Rattus norvegicus Adipoq 30 kDa adipocyte complement-related protein [Q8K3R4]

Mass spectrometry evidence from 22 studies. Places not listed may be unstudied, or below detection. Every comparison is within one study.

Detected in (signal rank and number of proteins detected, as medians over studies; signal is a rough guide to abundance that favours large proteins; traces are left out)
  skeletal muscle [no. 560 of 3400 (1 study)]
  heart [no. 940 of 4200 (9 studies, middle half 680 to 1600)]
  cochlea [no. 690 of 2000 (1 study)]
  submandibular gland [no. 1300 of 4700 (1 study)]
  prostate [no. 1200 of 3900 (1 study)]
  right atrium [no. 1800 of 5700 (1 study)]
  heart left ventricle [no. 1500 of 3300 (3 studies, 580 to 1700)]
  thymus [no. 1800 of 3800 (1 study)]
  lung [no. 2200 of 5100 (1 study)]
  left atrium [no. 2500 of 5600 (1 study)]
  left ventricle [no. 2800 of 5400 (1 study)]
  right ventricle [no. 3400 of 5300 (1 study)]
  neurointermediate lobe of pituitary [no. 4800 of 7800 (1 study)]

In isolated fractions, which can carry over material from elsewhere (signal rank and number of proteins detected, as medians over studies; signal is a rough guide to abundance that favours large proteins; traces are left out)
  cultured neuronal cells, culture medium [no. 590 of 2900 (1 study)]

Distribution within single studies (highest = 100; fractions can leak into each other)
  right atrium 100, left atrium 59, left ventricle 48, right ventricle 23
  skeletal muscle 100, lung 16, kidney 4, testis 2
  microvascular fragment spheroids 100, angiotumoroids 15

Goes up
  angiotumoroid (tumor cells plus microvascular fragments) vs tumor cell spheroid, in angiotumoroids of primary rat breast tumor cells co-cultured with adipose-derived microvascular fragments in low-attachment culture vs spheroids of primary rat breast tumor cells grown in low-attachment culture: quantified only in Angiotumoroid (n=4)

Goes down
  angiotumoroid (tumor cells plus microvascular fragments) vs microvascular fragment spheroid, in angiotumoroids of primary rat breast tumor cells co-cultured with adipose-derived microvascular fragments in low-attachment culture vs spheroids of rat adipose-derived microvascular fragments grown in low-attachment culture: 6.2× (n=4)

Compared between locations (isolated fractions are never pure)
  defect callus with scaffold vs contralateral bone, non-diabetic rats, 21 days, in femoral bone tissue of rats: 1.4× higher (n=4)
  defect callus with scaffold vs contralateral bone, diabetic rats, 21 days, in femoral bone tissue of rats: 1.9× higher (n=4)
  lung vs kidney, in Rattus norvegicus: 3.6× higher (n=4)
  right atrium vs right ventricle, in heart tissue of rats: 4.3× higher (n=3)
  leg muscle vs kidney, in Rattus norvegicus: 26× higher (n=4)